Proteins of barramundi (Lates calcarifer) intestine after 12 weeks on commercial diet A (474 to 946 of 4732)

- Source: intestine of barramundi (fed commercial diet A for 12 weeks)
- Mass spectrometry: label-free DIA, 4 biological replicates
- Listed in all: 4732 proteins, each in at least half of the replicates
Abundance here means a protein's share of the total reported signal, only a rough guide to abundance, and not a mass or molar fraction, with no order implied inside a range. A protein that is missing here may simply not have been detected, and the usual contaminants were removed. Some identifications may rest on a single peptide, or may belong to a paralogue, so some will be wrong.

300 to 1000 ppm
- A0A4W6BM47, Antigen peptide transporter 1
- A0A4W6BSL0, Ig-like domain-containing protein
- A0A4W6BUA2, Dynamin N-terminal domain-containing protein
- A0A4W6BXM1, Voltage-dependent anion-selective channel protein 3
- A0A4W6CAT8, Hydroxysteroid (17-beta) dehydrogenase 4
- A0A4W6CFB0, Ig-like domain-containing protein
- A0A4W6CSV8, Ig-like domain-containing protein
- A0A4W6D1V4, Protein kinase cGMP-dependent 3
- A0A4W6D2W9, Tubulin alpha chain
- A0A4W6DFX0, Leucine rich repeat containing 32
- A0A4W6DL76, Uncharacterized protein
- A0A4W6DMT0, Secretion associated, Ras related GTPase 1B
- A0A4W6DUE3, Histone H2B
- A0A4W6DW50, Epiplakin 1
- A0A4W6DYH8, G domain-containing protein
- A0A4W6EBS3, Serine/threonine-protein phosphatase (EC 3.1.3.16)
- A0A4W6EW06, EGF-like domain-containing protein
- A0A4W6EWR9, Large ribosomal subunit protein P2 (60S acidic ribosomal protein P2)
- A0A4W6F083, Polyadenylate-binding protein (PABP)
- A0A4W6F0C2, Acylamino-acid-releasing enzyme (EC 3.4.19.1) (Acyl-peptide hydrolase) (Acylaminoacyl-peptidase)
- A0A4W6F6N2, S-(hydroxymethyl)glutathione dehydrogenase (EC 1.1.1.284)
- A0A4W6F8D9, Sushi domain-containing protein
- A0A4W6GCP4, Guanine nucleotide-binding protein subunit alpha
- ABHD14B, Putative protein-lysine deacylase ABHD14B (Alpha/beta hydrolase domain-containing protein 14B)
- ACAD9, Acyl-CoA dehydrogenase family, member 9
- ACADS, Short-chain specific acyl-CoA dehydrogenase, mitochondrial (EC 1.3.8.1) (Butyryl-CoA dehydrogenase)
- AK3, GTP:AMP phosphotransferase AK3, mitochondrial (EC 2.7.4.10) (Adenylate kinase 3) (AK 3)
- ALDH1L1, 10-formyltetrahydrofolate dehydrogenase (EC 1.5.1.6)
- aldh3a2b, Aldehyde dehydrogenase
- AMACR, Alpha-methylacyl-CoA racemase
- anxa3b, Annexin
- AP2A1, AP-2 complex subunit alpha
- arf2b, ADP-ribosylation factor
- ARPC1B, Actin-related protein 2/3 complex subunit
- ARPC2, Arp2/3 complex 34 kDa subunit
- ATP5PB, ATP synthase subunit b
- ATP5PD, ATP synthase subunit d, mitochondrial
- ATP6V1A, H(+)-transporting two-sector ATPase (EC 7.1.2.2)
- BCO1, Beta-carotene oxygenase 1
- bhmt, Betaine-homocysteine methyltransferase
- BTD, Biotinidase (EC 3.5.1.12)
- CA7, Carbonic anhydrase (EC 4.2.1.1)
- calr3b, Calreticulin
- CAPNS1, Calpain small subunit 1
- CAT, Catalase (EC 1.11.1.6)
- CCDC93, Coiled-coil domain-containing protein 93
- CCT5, T-complex protein 1 subunit epsilon (CCT-epsilon)
- CCT6B, T-complex protein 1 subunit zeta (CCT-zeta)
- cdc42, Cell division control protein 42 homolog (EC 3.6.5.2)
- cfl1l, ADF-H domain-containing protein
- CHKB, ethanolamine kinase (EC 2.7.1.82)
- cmpk, UMP-CMP kinase
- COL6A2, Collagen type VI alpha 2 chain
- CPNE3, Copine III
- CRAT, Carnitine O-acetyltransferase a
- CSK, Tyrosine-protein kinase (EC 2.7.10.2)
- CTSA, Carboxypeptidase (EC 3.4.16.-)
- cyb5a, Cytochrome b5 type A (microsomal)
- DARS1, Aspartate--tRNA ligase, cytoplasmic (EC 6.1.1.12)
- DBNL, Drebrin-like b
- ddx3xa, RNA helicase (EC 3.6.4.13)
- DDX52, Large ribosomal subunit protein uL23 (60S ribosomal protein L23a)
- DECR1, 2,4-dienoyl-CoA reductase [(3E)-enoyl-CoA-producing] (EC 1.3.1.124)
- DHX15, RNA helicase (EC 3.6.4.13)
- DLD, Dihydrolipoyl dehydrogenase (EC 1.8.1.4)
- DPYS, Dihydropyrimidinase
- ECHS1, Enoyl-CoA hydratase, mitochondrial (EC 4.2.1.17) (EC 5.3.3.8) (Enoyl-CoA hydratase 1) (Short-chain enoyl-CoA hydratase)
- ECI1, Enoyl-CoA delta isomerase 1
- EHD1, EH-domain containing 1a
- EHD2, EH domain containing 2
- EPB41L3, FERM domain-containing protein
- fabp4a, Fatty acid binding protein 4a
- FARSB, Elongation factor 1-beta (EC 6.1.1.20)
- GALE, UDP-glucose 4-epimerase (EC 5.1.3.2)
- GAMT, Guanidinoacetate N-methyltransferase
- GCA, Grancalcin
- GCDH, Glutaryl-CoA dehydrogenase, mitochondrial (EC 1.3.8.6)
- gcshb, Glycine cleavage system H protein
- GLRX3, Glutaredoxin 3
- GMPR2, GMP reductase (GMPR) (EC 1.7.1.7) (Guanosine 5'-monophosphate oxidoreductase) (Guanosine monophosphate reductase)
- GNA13, Guanine nucleotide binding protein (G protein), alpha 13a
- GOLGA1, Large ribosomal subunit protein uL29 (60S ribosomal protein L35)
- H3, Histone H3
- HNMT, Histamine N-methyltransferase
- hnrnpa1b, Heterogeneous nuclear ribonucleoprotein A1a
- HSD17B10, Hydroxysteroid (17-beta) dehydrogenase 10
- HSD3B7, Hydroxy-delta-5-steroid dehydrogenase, 3 beta- and steroid delta-isomerase
- HSPD1, 60 kDa heat shock protein, mitochondrial (EC 5.6.1.7) (60 kDa chaperonin) (Chaperonin 60) (Heat shock protein 60)
- HSPE1, 10 kDa heat shock protein, mitochondrial (10 kDa chaperonin) (Chaperonin 10)
- HYOU1, Hypoxia up-regulated protein 1
- IL16, Pro-interleukin-16
- JUP, Junction plakoglobin
- kng1, Cystatin kininogen-type domain-containing protein
- L3HYPDH, trans-L-3-hydroxyproline dehydratase (EC 4.2.1.77)
- LMNA, Lamin A
- LOC108880224, Dehydrogenase/reductase (SDR family) member 9
- LOC108882197, peptidylprolyl isomerase (EC 5.2.1.8)
- LOC108884765, CUB domain-containing protein
- LOC108885436, Complement component c3a, duplicate 5
- LOC108888590, Pentraxin family member
- LOC108890849, Casein kinase 2, alpha 1 polypeptide
- LOC108891027, Paraoxonase (EC 3.1.1.2)
- LOC108891179, C1q domain-containing protein
- LOC108891918, 14-3-3 protein epsilon
- LOC108892779, Apolipoprotein M
- LOC108893295, Lissencephaly-1 homolog
- LOC108894940, Ubiquinol-cytochrome c reductase core protein 2a
- LOC108895834, Serpin domain-containing protein
- mamdc4, MAM domain-containing protein
- man2c1, alpha-mannosidase (EC 3.2.1.24)
- MCCC1, Methylcrotonyl-CoA carboxylase subunit
- MOGAT2, Acyltransferase (EC 2.3.1.-)
- MT1H, Metallothionein
- MTAP, S-methyl-5'-thioadenosine phosphorylase (EC 2.4.2.28) (5'-methylthioadenosine phosphorylase) (MTA phosphorylase) (MTAP) (MTAPase)
- MYG1, Myg1 exonuclease
- MYH11, Myosin-11 (Myosin heavy chain 11)
- MYO1C, Myosin Ic, paralog b
- MYOF, Myoferlin
- NAALADL1, N-acetylated alpha-linked acidic dipeptidase like 1
- NAGK, N-acetyl-D-glucosamine kinase (EC 2.7.1.59) (GlcNAc kinase)
- NANS, N-acetylneuraminic acid synthase a
- NDUFS3, NADH dehydrogenase [ubiquinone] iron-sulfur protein 3, mitochondrial (Complex I-30kD) (NADH-ubiquinone oxidoreductase 30 kDa subunit)
- NDUFV2, NADH dehydrogenase [ubiquinone] flavoprotein 2, mitochondrial (NADH-ubiquinone oxidoreductase 24 kDa subunit)
- OGA, O-GlcNAcase
- OXCT1, Succinyl-CoA:3-ketoacid-coenzyme A transferase (EC 2.8.3.5)
- PARK7, protein deglycase (EC 3.5.1.124) (Maillard deglycase) (Parkinsonism-associated deglycase)
- PDHB, Pyruvate dehydrogenase E1 component subunit beta (EC 1.2.4.1)
- PDPR, Pyruvate dehydrogenase phosphatase regulatory subunit
- PFKP, ATP-dependent 6-phosphofructokinase (ATP-PFK) (Phosphofructokinase) (EC 2.7.1.11) (Phosphohexokinase)
- PGM5, Phosphoglucomutase 5
- PHB1, Prohibitin
- PNPLA6, Patatin like phospholipase domain containing 6
- POR, NADPH--cytochrome P450 reductase (CPR) (P450R) (EC 1.6.2.4)
- PPA1, inorganic diphosphatase (EC 3.6.1.1)
- PPP2R1B, Protein phosphatase 2 scaffold subunit Abeta
- PRELP, Proline and arginine rich end leucine rich repeat protein
- prkacba, cAMP-dependent protein kinase (EC 2.7.11.11)
- PSMA3, Proteasome subunit alpha type
- PSMB3, Proteasome subunit beta
- PSMB8, Proteasome subunit beta
- RAB7A, RAB7a, member RAS oncogene family
- RPL10A, Ribosomal protein
- RPL13A, Large ribosomal subunit protein uL13 (60S ribosomal protein L13a)
- RPL21, 60S ribosomal protein L21
- RPL24, Large ribosomal subunit protein eL24 (60S ribosomal protein L24)
- RPL27, 60S ribosomal protein L27
- RPL32, 60S ribosomal protein L32
- RPL38, Large ribosomal subunit protein eL38 (60S ribosomal protein L38)
- RPL5, Ribosomal protein L5b
- RPL7A, 60S ribosomal protein L7a
- RPS12, 40S ribosomal protein S12
- RPS15, Small ribosomal subunit protein uS19 (40S ribosomal protein S15)
- RPS15A, Small ribosomal subunit protein uS8 (40S ribosomal protein S15a)
- rps19, Small ribosomal subunit protein eS19 (40S ribosomal protein S19)
- RPS20, Small ribosomal subunit protein uS10 (40S ribosomal protein S20)
- RPS21, 40S ribosomal protein S21
- RPS24, 40S ribosomal protein S24
- RPS28, Small ribosomal subunit protein eS28 (40S ribosomal protein S28)
- RPS3A, Small ribosomal subunit protein eS1
- RTCB, RNA-splicing ligase RtcB homolog (EC 6.5.1.8) (3'-phosphate/5'-hydroxy nucleic acid ligase)
- SDHB, Succinate dehydrogenase [ubiquinone] iron-sulfur subunit, mitochondrial (EC 1.3.5.1)
- SEC13, Protein SEC13 homolog
- SEC24D, SEC24 homolog D, COPII coat complex component
- SEPTIN2, Septin
- septin9b, Septin 9b
- SLC12A1, Solute carrier family 12 member 1
- SLC27A4, long-chain-fatty-acid--CoA ligase (EC 6.2.1.3) (Long-chain-fatty-acid--CoA ligase)
- SMAD4, Mothers against decapentaplegic homolog (MAD homolog) (Mothers against DPP homolog) (SMAD family member)
- SRSF6, Serine and arginine rich splicing factor 6a
- SSR1, Translocon-associated protein subunit alpha (TRAP-alpha) (Signal sequence receptor subunit alpha)
- SSR4, Translocon-associated protein subunit delta (Signal sequence receptor subunit delta)
- SYNCRIP, Synaptotagmin binding, cytoplasmic RNA interacting protein, like
- TALDO1, Transaldolase (EC 2.2.1.2)
- tjp3, Tight junction protein 3
- TUFM, Elongation factor Tu, mitochondrial
- TXNRD3, thioredoxin-disulfide reductase (EC 1.8.1.9)
- UBE2V2, Ubiquitin-conjugating enzyme E2 variant 2
- YWHAE, 14-3-3 protein epsilon
- zgc:162944, Glutamine amidotransferase-like class 1 domain-containing protein 3, mitochondrial
- zgc:194887, Fibrinogen-like protein 1-like protein
- zgc:92360, ArfGAP with dual PH domains 1

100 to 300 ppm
- A0A4W6BY02, Peptidase S1 domain-containing protein
- A0A4W6C1B4, Ig-like domain-containing protein
- A0A4W6C5I0, Hcy-binding domain-containing protein
- A0A4W6CBC1, Calcium-transporting ATPase (EC 7.2.2.10)
- A0A4W6CKX7, Ubiquinol-cytochrome c reductase, complex III subunit XI
- A0A4W6CM62, Metalloendopeptidase (EC 3.4.24.-)
- A0A4W6CMA5, Family with sequence similarity 49 member Ba
- A0A4W6CPM8, Uncharacterized protein
- A0A4W6CPR9, Cytochrome P450 3A (EC 1.14.14.-)
- A0A4W6CQJ0, ABC-type glutathione-S-conjugate transporter (EC 7.6.2.3)
- A0A4W6CRE0, protein-tyrosine-phosphatase (EC 3.1.3.48)
- A0A4W6CRI5, Serine/threonine-protein phosphatase (EC 3.1.3.16)
- A0A4W6CY05, Ig-like domain-containing protein
- A0A4W6CY41, Flavin-containing monooxygenase (EC 1.-.-.-)
- A0A4W6CZC3, NACHT domain-containing protein
- A0A4W6D0L1, Histone H4
- A0A4W6D2E6, K Homology domain-containing protein
- A0A4W6D4S6, Interferon-induced GTP-binding protein Mx (Interferon-inducible Mx protein)
- A0A4W6D5A4, Ig-like domain-containing protein
- A0A4W6D5M9, NACHT domain-containing protein
- A0A4W6D7D0, von Willebrand factor
- A0A4W6D7Y0, alkaline phosphatase (EC 3.1.3.1)
- A0A4W6DH39, BPTI/Kunitz inhibitor domain-containing protein
- A0A4W6DIN1, Interferon-induced GTP-binding protein Mx (EC 3.6.5.5) (Interferon-inducible Mx protein)
- A0A4W6DUT2, Prothrombin (EC 3.4.21.5) (Coagulation factor II)
- A0A4W6DWW2, H15 domain-containing protein
- A0A4W6EGP8, Myosin XVB
- A0A4W6EHF8, Phospholipase B1, membrane-associated
- A0A4W6EQ42, C-type lectin domain-containing protein
- A0A4W6ERB1, Ig-like domain-containing protein
- A0A4W6EST4, medium-chain acyl-CoA dehydrogenase (EC 1.3.8.7)
- A0A4W6ESW4, Neural adhesion molecule L1.1
- A0A4W6F3R4, Transporter associated with antigen processing, subunit type a
- A0A4W6F648, Apolipoprotein M
- A0A4W6F6V9, Apolipoprotein Bb, tandem duplicate 1
- A0A4W6FBQ3, Uncharacterized protein
- A0A4W6FBV8, TAF15 RNA polymerase II, TATA box binding protein (TBP)-associated factor
- A0A4W6FEE1, Alpha-2-macroglobulin bait region domain-containing protein
- A0A4W6FJJ2, Ig-like domain-containing protein
- A0A4W6FNM3, Ig-like domain-containing protein
- A0A4W6FPT4, Aldehyde dehydrogenase 9 family, member A1b
- A0A4W6FTG5, Protein S100 (S100 calcium-binding protein)
- A0A4W6FZ23, RRM domain-containing protein
- A0A4W6FZW5, Septin
- A0A4W6G163, Serpin B6
- A0A4W6G2Z5, Regulator of microtubule dynamics protein 1 (Protein FAM82B)
- A0A4W6G5A5, Cadherin-1 (Epithelial cadherin)
- ABCE1, ATP-binding cassette, sub-family E (OABP), member 1
- ABRACL, Costars family protein ABRACL (ABRA C-terminal-like protein)
- ACADL, Long-chain specific acyl-CoA dehydrogenase, mitochondrial (EC 1.3.8.8)
- ACADVL, Very long-chain specific acyl-CoA dehydrogenase, mitochondrial (EC 1.3.8.9)
- ACP1, Low molecular weight phosphotyrosine protein phosphatase (LMW-PTP) (LMW-PTPase) (EC 3.1.3.2) (EC 3.1.3.48) (Low molecular weight cytosolic acid phosphatase)
- ACP6, Acid phosphatase 6, lysophosphatidic
- ADD3, Adducin 3 (gamma) a
- ADISSP, Adipose-secreted signaling protein
- adssl, Adenylosuccinate synthetase (AMPSase) (AdSS) (EC 6.3.4.4) (IMP--aspartate ligase)
- AGO2, Protein argonaute-2 (Argonaute2) (EC 3.1.26.n2) (Eukaryotic translation initiation factor 2C 2) (eIF-2C 2) (eIF2C 2) (Protein slicer)
- AK2, Adenylate kinase 2, mitochondrial (AK 2) (EC 2.7.4.3) (ATP-AMP transphosphorylase 2) (ATP:AMP phosphotransferase) (Adenylate monophosphate kinase)
- AKR1B1, Aldo-keto reductase family 1 member B1 (EC 1.1.1.21) (EC 1.1.1.300) (Aldose reductase)
- AKR7L, Aldo-keto reductase family 7, member A3 (aflatoxin aldehyde reductase)
- ALDH1L2, 10-formyltetrahydrofolate dehydrogenase (EC 1.5.1.6)
- ALDH6A1, methylmalonate-semialdehyde dehydrogenase (CoA acylating) (EC 1.2.1.27)
- AMDHD2, N-acetylglucosamine-6-phosphate deacetylase (EC 3.5.1.25)
- ANXA11, Annexin
- anxa13, Annexin
- ANXA6, Annexin
- AP1M2, AP-1 complex subunit mu-2
- AP2B1, AP complex subunit beta
- apoc1, Apolipoprotein C-I
- ARHGAP45, Rho GTPase activating protein 45
- AS3MT, Arsenite methyltransferase
- ATG7, Autophagy related 7
- atp2a1, Calcium-transporting ATPase (EC 7.2.2.10)
- ATP2A2, Calcium-transporting ATPase (EC 7.2.2.10)
- ATP5F1D, ATP synthase F1 subunit delta
- atp5f1e, ATP synthase F1 subunit epsilon
- BDH2, Dehydrogenase/reductase SDR family member 6
- BLVRB, Biliverdin reductase B
- C1QBP, Complement component 1 Q subcomponent-binding protein, mitochondrial
- CAB39L, Calcium binding protein 39-like
- cahz, Carbonic anhydrase (EC 4.2.1.1)
- CALR, Calreticulin
- camk2d1, calcium/calmodulin-dependent protein kinase (EC 2.7.11.17)
- CBS, Cystathionine beta-synthase
- CCT2, T-complex protein 1 subunit beta (CCT-beta)
- CCT3, T-complex protein 1 subunit gamma
- CCT4, T-complex protein 1 subunit delta
- CCT7, T-complex protein 1 subunit eta (TCP-1-eta) (CCT-eta)
- CCT8, T-complex protein 1 subunit theta (CCT-theta)
- cd68, Lysosome-associated membrane glycoprotein 2-like luminal domain-containing protein
- cnbpa, CCHC-type zinc finger nucleic acid binding protein (Cellular nucleic acid-binding protein) (Zinc finger protein 9)
- CNOT1, CCR4-NOT transcription complex, subunit 1
- COL6A3, Collagen type VI alpha 3 chain
- COPB2, Coatomer subunit beta'
- COPE, Coatomer subunit epsilon
- COPG2, Coatomer subunit gamma
- COX4I1, Cytochrome c oxidase subunit 4
- COX7A2, Cytochrome c oxidase subunit 7A2, mitochondrial (Cytochrome c oxidase subunit VIIa-liver/heart)
- CP, ferroxidase (EC 1.16.3.1)
- cpo, Carboxypeptidase O
- CTSC, Dipeptidyl peptidase 1 (EC 3.4.14.1) (Cathepsin C) (Cathepsin J) (Dipeptidyl peptidase I) (Dipeptidyl transferase)
- CTTN, Cortactin
- CUL3, Cullin 3b
- CYRIB, Family with sequence similarity 49 member Bb
- DDOST, Dolichyl-diphosphooligosaccharide--protein glycosyltransferase 48 kDa subunit (Oligosaccharyl transferase 48 kDa subunit)
- DDX39A, RNA helicase (EC 3.6.4.13)
- ddx61, RNA helicase (EC 3.6.4.13)
- DERA, deoxyribose-phosphate aldolase (EC 4.1.2.4) (2-deoxy-D-ribose 5-phosphate aldolase) (Phosphodeoxyriboaldolase)
- DHDH, Trans-1,2-dihydrobenzene-1,2-diol dehydrogenase
- DLAT, Acetyltransferase component of pyruvate dehydrogenase complex (EC 2.3.1.12)
- DLST, Dihydrolipoyllysine-residue succinyltransferase component of 2-oxoglutarate dehydrogenase complex, mitochondrial (EC 2.3.1.61) (E2K)
- DNAJA2, DnaJ heat shock protein family (Hsp40) member A2
- DYNC1I2, Dynein cytoplasmic 1 intermediate chain 2
- DYNC1LI2, Dynein light intermediate chain
- EFHD2, EF-hand domain family, member D2
- EIF3S8, Eukaryotic translation initiation factor 3 subunit C (eIF3c) (Eukaryotic translation initiation factor 3 subunit 8)
- ephx5, Epoxide hydrolase (EC 3.3.2.9)
- ERAP1, Aminopeptidase (EC 3.4.11.-)
- ETFDH, Electron transfer flavoprotein-ubiquinone oxidoreductase (ETF-QO) (EC 1.5.5.1)
- ETHE1, ETHE1 persulfide dioxygenase
- EXOSC3, Ribosomal RNA-processing protein 40
- FERMT2, FERM domain containing kindlin 2
- FERMT3, FERM domain containing kindlin 3b
- FKBP2, peptidylprolyl isomerase (EC 5.2.1.8)
- FN1, Fibronectin
- FUBP1, Far upstream element (FUSE) binding protein 1
- FUCA1, Tissue alpha-L-fucosidase (EC 3.2.1.51) (Alpha-L-fucosidase I) (Alpha-L-fucoside fucohydrolase 1)
- GARS1, Glycine--tRNA ligase (EC 6.1.1.14) (Diadenosine tetraphosphate synthetase)
- GCLC, Glutamate--cysteine ligase (EC 6.3.2.2) (Gamma-ECS) (Gamma-glutamylcysteine synthetase)
- GFPT2, glutamine--fructose-6-phosphate transaminase (isomerizing) (EC 2.6.1.16)
- GLOD4, Glyoxalase domain containing 4
- gmfg, Glia maturation factor
- GPD1, Glycerol-3-phosphate dehydrogenase
- H2AZ1, Histone H2A
- HNRNPK, Heterogeneous nuclear ribonucleoprotein K
- HNRNPR, Heterogeneous nuclear ribonucleoprotein R
- HSDL2, Hydroxysteroid dehydrogenase-like protein 2
- HSPA4, Heat shock protein 4b
- HYKK, Hydroxylysine kinase (EC 2.7.1.81)
- IARS1, isoleucine--tRNA ligase (EC 6.1.1.5) (Isoleucyl-tRNA synthetase)
- IDH3A, Isocitrate dehydrogenase
- ILK, Integrin-linked protein kinase (59 kDa serine/threonine-protein kinase) (Beta-integrin-linked kinase) (ILK-1) (ILK-2) (p59ILK)
- INPP5A, inositol-polyphosphate 5-phosphatase (EC 3.1.3.56)
- IQGAP1, IQ motif containing GTPase activating protein 1
- ITGA1, Integrin subunit alpha 1
- ITGA5, Integrin, alpha 5 (fibronectin receptor, alpha polypeptide)
- ITGB1, Integrin beta
- ITGB3, Integrin beta
- kctd12b, Potassium channel tetramerisation domain containing 12b
- KDSR, 3-dehydrosphinganine reductase (EC 1.1.1.102)
- KIF5B, Kinesin-like protein
- LARS1, leucine--tRNA ligase (EC 6.1.1.4) (Leucyl-tRNA synthetase)
- limd2, LIM domain containing 2
- lims1, LIM domain-containing protein
- LOC108872926, Cytochrome c domain-containing protein
- LOC108873292, Actin related protein 2
- LOC108876550, Proliferation-associated 2G4, b
- LOC108878468, RRM domain-containing protein
- LOC108879053, RAB11B, member RAS oncogene family, b
- LOC108879054, RAB11B, member RAS oncogene family, a
- LOC108880560, G domain-containing protein
- LOC108882050, Hcy-binding domain-containing protein
- LOC108882336, Ig-like domain-containing protein
- LOC108884139, peptidylprolyl isomerase (EC 5.2.1.8)
- LOC108884563, Tripartite motif containing 25
- LOC108884994, AIG1-type G domain-containing protein
- LOC108884996, Nuclear factor 7, brain isoform X4
- LOC108887924, long-chain-fatty-acid--CoA ligase (EC 6.2.1.3) (Long-chain-fatty-acid--CoA ligase)
- LOC108888423, Proteasome subunit beta
- LOC108888425, proteasome endopeptidase complex (EC 3.4.25.1)
- LOC108888426, Ig-like domain-containing protein
- LOC108888881, Protein S100 (S100 calcium-binding protein)
- LOC108889467, RNA helicase (EC 3.6.4.13)
- LOC108890799, Cytochrome c-1
- LOC108891005, C1q domain-containing protein
- LOC108892277, Serine/threonine-protein phosphatase (EC 3.1.3.16)
- LOC108892659, Protein transport protein SEC23
- LOC108892856, Ribose-phosphate pyrophosphokinase N-terminal domain-containing protein
- LOC108893023, Epithelial cell adhesion molecule
- LOC108893578, Complement factor b, like
- LOC108895244, Eukaryotic initiation factor 4A-I (EC 3.6.4.13) (ATP-dependent RNA helicase eIF4A-1)
- LOC108897288, Glutathione S-transferase omega
- LOC108901130, C1q domain-containing protein
- LOC108901880, C-type lectin domain-containing protein
- LOC108902305, NADH-cytochrome b5 reductase (EC 1.6.2.2)
- LOC108902884, Galectin
- LOC127140852, EGF-like domain-containing protein
- LYPLA2, palmitoyl-protein hydrolase (EC 3.1.2.22)
- MAPK1, Mitogen-activated protein kinase (EC 2.7.11.24)
- MAPK3, Mitogen-activated protein kinase (EC 2.7.11.24)
- ME2, Malic enzyme
- micos13, MICOS complex subunit MIC13
- mmp30, Matrix metallopeptidase 30
- MTCH2, Mitochondrial carrier homolog 2
- MYO6, Unconventional myosin-VI (Unconventional myosin-6)
- NAGA, Alpha-galactosidase (EC 3.2.1.-)
- NAMPT, Nicotinamide phosphoribosyltransferase (NAmPRTase) (EC 2.4.2.12)
- NAT2, arylamine N-acetyltransferase (EC 2.3.1.5)
- NCEH1, Neutral cholesterol ester hydrolase 1 (EC 3.1.1.71) (Acetylalkylglycerol acetylhydrolase) (Arylacetamide deacetylase-like 1)
- NCF1, Neutrophil cytosolic factor 1
- NDUFS6, NADH dehydrogenase [ubiquinone] iron-sulfur protein 6, mitochondrial
- NDUFS8, NADH dehydrogenase [ubiquinone] iron-sulfur protein 8, mitochondrial (Complex I-23kD) (NADH-ubiquinone oxidoreductase 23 kDa subunit)
- NDUFV1, NADH dehydrogenase [ubiquinone] flavoprotein 1, mitochondrial (EC 7.1.1.2)
- NIPSNAP3A, Nipsnap homolog 3A (C. elegans)
- NPEPPS, Aminopeptidase (EC 3.4.11.-)
- NPM3, Nucleophosmin/nucleoplasmin, 3
- NUP98, Nuclear pore complex protein Nup98-Nup96
- PCCA, Propionyl-CoA carboxylase alpha chain, mitochondrial (EC 6.4.1.3) (Propanoyl-CoA:carbon dioxide ligase subunit alpha)
- PFKL, ATP-dependent 6-phosphofructokinase (ATP-PFK) (Phosphofructokinase) (EC 2.7.1.11) (Phosphohexokinase)
- PGRMC1, Membrane-associated progesterone receptor component 1
- PHYHD1, Phytanoyl-CoA dioxygenase domain-containing protein 1
- PHYKPL, 5-phosphohydroxy-L-lysine phospho-lyase
- PLBD1, Phospholipase B-like (EC 3.1.1.-)
- plin3, Perilipin
- PMM2, Phosphomannomutase (EC 5.4.2.8)
- PNPO, pyridoxal 5'-phosphate synthase (EC 1.4.3.5)
- PPM1A, Protein phosphatase 1A (Protein phosphatase 2C isoform alpha)
- PPM1G, Protein phosphatase 1G
- ppp1caa, Serine/threonine-protein phosphatase (EC 3.1.3.16)
- PRDX4, thioredoxin-dependent peroxiredoxin (EC 1.11.1.24)
- PRKAR2A, cAMP-dependent protein kinase type II-alpha regulatory subunit
- PRKCSH, Glucosidase 2 subunit beta
- PRRC1, Proline-rich coiled-coil 1
- PSMA2, Proteasome subunit alpha type
- PSMB10, Proteasome subunit beta
- PSMB4, Proteasome subunit beta
- PSMB9, Proteasome subunit beta
- PSMC3, Proteasome 26S subunit, ATPase 3
- PSMC6, Proteasome 26S subunit, ATPase 6
- PSMD1, 26S proteasome non-ATPase regulatory subunit 1
- PSMD14, Proteasome 26S subunit, non-ATPase 14
- PSMD2, 26S proteasome non-ATPase regulatory subunit 2
- PSMD3, Proteasome 26S subunit, non-ATPase 3
- PYGL, Alpha-1,4 glucan phosphorylase (EC 2.4.1.1)
- rab1ba, Ras-related protein Rab-1A
- RAB2A, Ras-related protein Rab-2A (EC 3.6.5.2)
- RAB5C, small monomeric GTPase (EC 3.6.5.2)
- RAC1, Rac family small GTPase 1b
- rpl22, Large ribosomal subunit protein eL22 (60S ribosomal protein L22)
- RPL28, Large ribosomal subunit protein eL28 (60S ribosomal protein L28)
- RPL34, Large ribosomal subunit protein eL34 (60S ribosomal protein L34)
- RPL9, Large ribosomal subunit protein uL6 (60S ribosomal protein L9)
- RPN2, Dolichyl-diphosphooligosaccharide--protein glycosyltransferase subunit 2 (Ribophorin-2)
- RPS17, Small ribosomal subunit protein eS17 (40S ribosomal protein S17)
- RPS5, Small ribosomal subunit protein uS7 (40S ribosomal protein S5)
- RPS6KA1, Ribosomal protein S6 kinase (EC 2.7.11.1)
- rtn3, Reticulon
- SCCPDH, Saccharopine dehydrogenase-like oxidoreductase
- scp2a, Sterol carrier protein 2
- SEC23B, Protein transport protein SEC23
- SEC24A, SEC24 homolog A, COPII coat complex component
- SEC61B, Protein transport protein Sec61 subunit beta
- SEPTIN8, Septin
- SF3B3, Splicing factor 3B subunit 3
- SH3BGRL3, SH3 domain-binding glutamic acid-rich-like protein 3
- si:ch211-1a19.3, Si:ch211-1a19.3
- si:ch211-210c8.6, Si:ch211-210c8.6
- SLC25A1, Solute carrier family 25 member 1
- SLC25A20, Solute carrier family 25 member 20
- slc25a22a, Mitochondrial glutamate carrier 1 (Glutamate/H(+) symporter 1) (Solute carrier family 25 member 22)
- slc25a24, Solute carrier family 25 member 24
- SLC4A4, Anion exchange protein
- SLC6A19, Transporter
- smtna, Calponin-homology (CH) domain-containing protein
- SNRPB, Small nuclear ribonucleoprotein-associated protein
- SNRPE, Small nuclear ribonucleoprotein E (snRNP-E) (Sm protein E)
- SNX13, Sorting nexin 13
- SPTBN1, Spectrin beta chain
- SSB, Small RNA binding exonuclease protection factor La
- STAT1, Signal transducer and activator of transcription
- SUCLA2, Succinate--CoA ligase
- SULT1C4, Sulfotransferase (EC 2.8.2.-)
- TCP1, T-complex protein 1 subunit alpha (CCT-alpha)
- TLN2, Talin 2a
- TPT1, Tumor protein, translationally-controlled 1
- TTC38, Tetratricopeptide repeat protein 38
- TUBA1A, Tubulin alpha chain
- TXNDC5, protein disulfide-isomerase (EC 5.3.4.1)
- TXNL1, Thioredoxin-like 1
- UAP1, UDP-N-acetylglucosamine pyrophosphorylase 1
- UGT1A1, UDP-glucuronosyltransferase (EC 2.4.1.17)
- UQCRFS1, Ubiquinol-cytochrome c reductase, Rieske iron-sulfur polypeptide 1
- UROC1, Protein transport protein SEC61 subunit alpha (Protein transport protein Sec61 subunit alpha)
- USP5, Ubiquitin carboxyl-terminal hydrolase (EC 3.4.19.12)
- VAPB, VAMP associated protein B and C
- VDAC1, Voltage-dependent anion-selective channel protein 1
- VDAC3, Voltage-dependent anion-selective channel protein 3
- VPS16, Vacuolar protein sorting-associated protein 16 homolog
- VPS35, Vacuolar protein sorting-associated protein 35
- VPS4B, Vacuolar protein sorting 4 homolog B
- YARS1, Tyrosine--tRNA ligase (EC 6.1.1.1) (Tyrosyl-tRNA synthetase)
- zgc:171775, mitogen-activated protein kinase